Title: PC O-31:2

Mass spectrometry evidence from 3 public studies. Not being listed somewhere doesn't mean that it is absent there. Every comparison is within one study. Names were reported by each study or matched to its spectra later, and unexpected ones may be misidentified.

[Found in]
blood (Homo sapiens); 1 study
retina (Mus musculus); 1 study
lung (Mus musculus); 1 study